# Effect of elf26 elicitation on the exudate metabolome of Arabidopsis thaliana T87 cells

Arabidopsis thaliana T87 suspension cells were treated with the elicitor peptide elf26 or with DMSO for six hours, then transferred to fresh medium for one hour to collect exudate. elf26 is derived from bacterial elongation factor Tu and activates pattern-triggered immunity through the EFR receptor. Cell-free exudates were profiled by GC-TOF mass spectrometry.

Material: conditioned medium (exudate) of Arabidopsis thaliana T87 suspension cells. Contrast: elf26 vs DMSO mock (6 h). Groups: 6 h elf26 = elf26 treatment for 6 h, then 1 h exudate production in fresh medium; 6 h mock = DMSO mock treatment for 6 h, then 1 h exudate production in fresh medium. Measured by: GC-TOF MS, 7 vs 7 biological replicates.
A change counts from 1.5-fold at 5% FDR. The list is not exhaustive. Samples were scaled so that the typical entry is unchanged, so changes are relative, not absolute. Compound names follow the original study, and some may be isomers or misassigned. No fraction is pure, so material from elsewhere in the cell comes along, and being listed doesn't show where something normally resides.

Of 68 compounds tested, 2 were higher and 4 lower in “6 h elf26” than in “6 h mock”.

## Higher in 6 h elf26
metabolite	factor	same direction in
Glucose	6.3-fold	7/7
Fructose	2.6-fold	7/7

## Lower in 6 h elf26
metabolite	factor	same direction in
4-Aminobutyric acid	5.3-fold	7/7
2-Pyrrolidinone	4-fold	7/7
Citric acid	2.1-fold	7/7
Glycerol 3-galactoside	2.1-fold	7/7

Exudate from elicited cells carries more glucose and fructose, and less GABA, 2-pyrrolidinone, citric acid and glycerol 3-galactoside. GABA and 2-pyrrolidinone are similarly low in exudate from cells given no pre-treatment time, so their decrease reflects elf26 preventing a rise seen in mock-treated cells over six hours.